Title: TDA1 – Serine/threonine-protein kinase TDA1, Saccharomyces cerevisiae

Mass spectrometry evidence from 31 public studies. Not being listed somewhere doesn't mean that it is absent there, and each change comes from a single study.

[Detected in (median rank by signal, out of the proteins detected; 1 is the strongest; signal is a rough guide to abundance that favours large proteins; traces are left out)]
  cultured cells | #1900 of 3800 (20 studies, middle half 1500 to 2300)

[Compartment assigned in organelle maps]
  cytosol | yeast cells

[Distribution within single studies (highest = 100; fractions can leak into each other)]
  fractions of cultured cells: 30 kDa filter retentate 100, 50 kDa filter retentate 77, 100 kDa filter retentate 43

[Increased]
  tunicamycin (4 h) vs untreated, in wild-type Saccharomyces cerevisiae cells grown in SCD medium: 11x (n=4)
  tunicamycin (2 h) vs untreated, in wild-type Saccharomyces cerevisiae cells grown in SCD medium: 4.8x (n=4)
  rpn4 deletion vs wild type, both untreated, in wild-type Saccharomyces cerevisiae cells grown in SCD medium: 3.5x (n=4)
  tunicamycin (4 h) vs untreated, in rpn4 deletion cells, in wild-type Saccharomyces cerevisiae cells grown in SCD medium: 4.6x (n=4)
  42 °C for 60 min vs 25 °C, wild type, in Saccharomyces cerevisiae cells: 3.9x (n=3)
  37 °C for 60 min vs 25 °C, wild type, in Saccharomyces cerevisiae cells: 11x (n=2)
  42 °C for 60 min vs 25 °C, Hsf1-depleted Msn2/4-deleted cells, in Saccharomyces cerevisiae cells: quantified only in Mutant pellet 42C (n=3)
  2 h glycerol at 37°C vs glucose, wild type, in Saccharomyces cerevisiae BY4741 cells: 2.6x (n=4)
  8 mM DTT (2 h) vs untreated, in whole-cell homogenate of Saccharomyces cerevisiae (strain SSY122) cells grown in SCD medium: 1.7x (n=3)
  2 ug/ml tunicamycin (3 h) vs untreated, in whole-cell homogenate of Saccharomyces cerevisiae (strain SSY122) cells grown in SCD medium: 1.8x (n=3)
  PSD1 overexpression import stress vs no stress, in whole-cell lysates of W303 yeast expressing V5-Pdr3: 1.8x (n=3)

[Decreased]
  two-compartment scale-down system with glucose gradients vs single well-mixed chemostat, in glucose-limited chemostat cultures of Saccharomyces cerevisiae CEN.PK113-7D: 1.9x (n=18)
  replicatively aged vs young cells, both under caloric restriction, in whole-cell extracts of Saccharomyces cerevisiae cells sorted by replicative age: 8.6x (n=3)
  Zeocin vs untreated, in wild-type cells, in chromatin fraction of alpha-factor G1-arrested Saccharomyces cerevisiae cells: 1.5x (n=3)
  Zeocin vs untreated, in arp8 deletion cells, in whole-cell extract of alpha-factor G1-arrested Saccharomyces cerevisiae cells: 1.7x (n=3)
  Hsf1 depletion with Msn2/Msn4 deletion vs wild type, at 42 °C for 60 min, in Saccharomyces cerevisiae cells: 4.2x (n=3)
  Hsf1 depletion with Msn2/Msn4 deletion vs wild type, at 37 °C for 60 min, in Saccharomyces cerevisiae cells: 12x (n=2)
  pho81 deletion vs wild type, both under phosphate starvation, in Saccharomyces cerevisiae W303-derived yeast cells: 13x (n=3)
  oleate vs glucose as carbon source, in whole cells of Saccharomyces cerevisiae strain BY4741: 2.2x (n=4)

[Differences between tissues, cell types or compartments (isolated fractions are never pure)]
  Elo3-isolated ER membranes vs whole cell lysate, in Saccharomyces cerevisiae cells expressing Elo3 bait grown in SCD complete medium: 1.3x lower (n=3)

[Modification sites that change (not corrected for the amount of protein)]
  S379 phosphorylation (Q03533): rapamycin for 1 h vs untreated, in npr1 deletion cells, in Saccharomyces cerevisiae cells grown in synthetic dextrose complete medium: 1.7x higher (n=3)
  S380 phosphorylation (Q03533): rim15 deletion vs wild type, both treated with rapamycin for 1 h, in Saccharomyces cerevisiae cells grown in synthetic dextrose complete medium: 2.6x lower (n=3)
  S380 phosphorylation (Q03533): rapamycin for 1 h vs untreated, in npr1 deletion cells, in Saccharomyces cerevisiae cells grown in synthetic dextrose complete medium: 1.7x higher (n=3)
  S380 phosphorylation (Q03533): PKA inhibitor vs untreated, in exponential growth, in Saccharomyces cerevisiae cells grown in SD medium: 3.1x higher (n=3)
  S380 phosphorylation (Q03533): 8 days of starvation vs exponential growth, both untreated, in Saccharomyces cerevisiae cells grown in SD medium: 2.3x higher (n=3)
  S380 phosphorylation (Q03533): nitrogen starvation vs exponential growth, wild type, in Saccharomyces cerevisiae wild-type cells grown in synthetic dextrose complete medium: 8.1x lower (n=6)
  S380 phosphorylation (Q03533): starvation vs exponential growth, in Saccharomyces cerevisiae BY4741 cells: 36x higher (n=2)
  S383 phosphorylation (Q03533): rapamycin for 1 h vs untreated, in npr1 deletion cells, in Saccharomyces cerevisiae cells grown in synthetic dextrose complete medium: 2x higher (n=3)
  S383 phosphorylation (Q03533): 8 days of starvation vs exponential growth, both untreated, in Saccharomyces cerevisiae cells grown in SD medium: 5.3x higher (n=3)
  S383 phosphorylation (Q03533): nitrogen starvation vs exponential growth, wild type, in Saccharomyces cerevisiae wild-type cells grown in synthetic dextrose complete medium: 4.8x lower (n=6)
  S383 phosphorylation (Q03533): starvation vs exponential growth, in Saccharomyces cerevisiae BY4741 cells: 44x higher (n=2)
  S449 phosphorylation (Q03533): rim15 deletion vs wild type, both treated with rapamycin for 1 h, in Saccharomyces cerevisiae cells grown in synthetic dextrose complete medium: 2.6x lower (n=3)
  S449 phosphorylation (Q03533): nitrogen starvation vs exponential growth, wild type, in Saccharomyces cerevisiae wild-type cells grown in synthetic dextrose complete medium: 7.9x lower (n=6)
  S449 phosphorylation (Q03533): starvation vs exponential growth, in Saccharomyces cerevisiae BY4741 cells: 12x higher (n=2)
  S483 phosphorylation (Q03533): 8 days of starvation vs exponential growth, both untreated, in Saccharomyces cerevisiae cells grown in SD medium: quantified only in day 8 untreated (n=3)
  S483 phosphorylation (Q03533): starvation vs exponential growth, in Saccharomyces cerevisiae BY4741 cells: 27x higher (n=2)
  S5 phosphorylation (Q03533): nitrogen starvation vs exponential growth, wild type, in Saccharomyces cerevisiae wild-type cells grown in synthetic dextrose complete medium: 5.3x lower (n=6)
  S507 phosphorylation (Q03533): rapamycin for 1 h vs untreated, in npr1 deletion cells, in Saccharomyces cerevisiae cells grown in synthetic dextrose complete medium: 1.8x higher (n=3)
  S507 phosphorylation (Q03533): nitrogen starvation vs exponential growth, wild type, in Saccharomyces cerevisiae wild-type cells grown in synthetic dextrose complete medium: 2x lower (n=6)
  S509 phosphorylation (Q03533): rapamycin for 1 h vs untreated, in npr1 deletion cells, in Saccharomyces cerevisiae cells grown in synthetic dextrose complete medium: 1.8x higher (n=3)
  S509 phosphorylation (Q03533): nitrogen starvation vs exponential growth, wild type, in Saccharomyces cerevisiae wild-type cells grown in synthetic dextrose complete medium: 1.7x lower (n=6)
  S509 phosphorylation (Q03533): starvation vs exponential growth, in Saccharomyces cerevisiae BY4741 cells: 6.1x higher (n=2)
  S518 phosphorylation (Q03533): rapamycin for 1 h vs untreated, in npr1 deletion cells, in Saccharomyces cerevisiae cells grown in synthetic dextrose complete medium: 1.6x higher (n=3)
  S518 phosphorylation (Q03533): nitrogen starvation vs exponential growth, wild type, in Saccharomyces cerevisiae wild-type cells grown in synthetic dextrose complete medium: 3.4x lower (n=6)
  S522 phosphorylation (Q03533): rapamycin for 1 h vs untreated, in npr1 deletion cells, in Saccharomyces cerevisiae cells grown in synthetic dextrose complete medium: 1.7x higher (n=3)
  S522 phosphorylation (Q03533): nitrogen starvation vs exponential growth, wild type, in Saccharomyces cerevisiae wild-type cells grown in synthetic dextrose complete medium: 3.2x lower (n=6)
  S525 phosphorylation (Q03533): rim15 deletion vs wild type, both treated with rapamycin for 1 h, in Saccharomyces cerevisiae cells grown in synthetic dextrose complete medium: 2.6x lower (n=3)
  S525 phosphorylation (Q03533): rapamycin for 1 h vs untreated, in npr1 deletion cells, in Saccharomyces cerevisiae cells grown in synthetic dextrose complete medium: 1.7x higher (n=3)
  S525 phosphorylation (Q03533): nitrogen starvation vs exponential growth, wild type, in Saccharomyces cerevisiae wild-type cells grown in synthetic dextrose complete medium: 5.5x lower (n=6)
  S543 phosphorylation (Q03533): rapamycin for 1 h vs untreated, in npr1 deletion cells, in Saccharomyces cerevisiae cells grown in synthetic dextrose complete medium: 1.9x higher (n=3)
  S543 phosphorylation (Q03533): PKA inhibitor vs untreated, in exponential growth, in Saccharomyces cerevisiae cells grown in SD medium: 3.9x higher (n=3)
  S543 phosphorylation (Q03533): nitrogen starvation vs exponential growth, wild type, in Saccharomyces cerevisiae wild-type cells grown in synthetic dextrose complete medium: 2.7x lower (n=6)
  S543 phosphorylation (Q03533): starvation vs exponential growth, in Saccharomyces cerevisiae BY4741 cells: 19x higher (n=2)
  S546 phosphorylation (Q03533): PKA inhibitor vs untreated, in exponential growth, in Saccharomyces cerevisiae cells grown in SD medium: 3.9x higher (n=3)
  S546 phosphorylation (Q03533): nitrogen starvation vs exponential growth, wild type, in Saccharomyces cerevisiae wild-type cells grown in synthetic dextrose complete medium: 3x lower (n=6)
  S6 phosphorylation (Q03533): nitrogen starvation vs exponential growth, wild type, in Saccharomyces cerevisiae wild-type cells grown in synthetic dextrose complete medium: 2.8x lower (n=6)
  S7 phosphorylation (Q03533): nitrogen starvation vs exponential growth, wild type, in Saccharomyces cerevisiae wild-type cells grown in synthetic dextrose complete medium: 4.9x lower (n=6)
  T259 phosphorylation (Q03533): rapamycin for 1 h vs untreated, in npr1 deletion cells, in Saccharomyces cerevisiae cells grown in synthetic dextrose complete medium: 4.4x higher (n=3)
  T3 phosphorylation (Q03533): rapamycin for 1 h vs untreated, in npr1 deletion cells, in Saccharomyces cerevisiae cells grown in synthetic dextrose complete medium: 2.3x higher (n=3)
  T366 phosphorylation (Q03533): 8 days of starvation vs exponential growth, both untreated, in Saccharomyces cerevisiae cells grown in SD medium: quantified only in day 8 untreated (n=3)
  T397 phosphorylation (Q03533): starvation vs exponential growth, in Saccharomyces cerevisiae BY4741 cells: 5.1x higher (n=2)
  T484 phosphorylation (Q03533): 8 days of starvation vs exponential growth, both untreated, in Saccharomyces cerevisiae cells grown in SD medium: quantified only in day 8 untreated (n=3)
  T484 phosphorylation (Q03533): nitrogen starvation vs exponential growth, wild type, in Saccharomyces cerevisiae wild-type cells grown in synthetic dextrose complete medium: 10x lower (n=6)
  T504 phosphorylation (Q03533): rapamycin for 1 h vs untreated, in npr1 deletion cells, in Saccharomyces cerevisiae cells grown in synthetic dextrose complete medium: 1.9x higher (n=3)
  T504 phosphorylation (Q03533): starvation vs exponential growth, in Saccharomyces cerevisiae BY4741 cells: 3.9x higher (n=2)
  T513 phosphorylation (Q03533): starvation vs exponential growth, in Saccharomyces cerevisiae BY4741 cells: 3.8x higher (n=2)
  T524 phosphorylation (Q03533): nitrogen starvation vs exponential growth, wild type, in Saccharomyces cerevisiae wild-type cells grown in synthetic dextrose complete medium: 6.3x lower (n=6)
  T538 phosphorylation (Q03533): rim15 deletion vs wild type, both treated with rapamycin for 1 h, in Saccharomyces cerevisiae cells grown in synthetic dextrose complete medium: 2.9x lower (n=3)
  T538 phosphorylation (Q03533): rapamycin for 1 h vs untreated, in npr1 deletion cells, in Saccharomyces cerevisiae cells grown in synthetic dextrose complete medium: 1.9x higher (n=3)
  T538 phosphorylation (Q03533): nitrogen starvation vs exponential growth, wild type, in Saccharomyces cerevisiae wild-type cells grown in synthetic dextrose complete medium: 3.9x lower (n=6)